== braC (Leu/Ile/Val-binding protein LIV-BP), Rhizobium favelukesii ==

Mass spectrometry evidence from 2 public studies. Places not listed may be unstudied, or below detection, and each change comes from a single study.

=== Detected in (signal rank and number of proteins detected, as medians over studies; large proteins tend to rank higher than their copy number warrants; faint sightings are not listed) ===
  cultured cells — no. 440 of 3300 (1 study)

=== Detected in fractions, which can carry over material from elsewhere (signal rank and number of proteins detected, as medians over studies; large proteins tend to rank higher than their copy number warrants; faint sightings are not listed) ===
  cultured cells, culture medium — no. 50 of 1000 (1 study)
  cultured cells, cytosol — no. 120 of 1800 (1 study)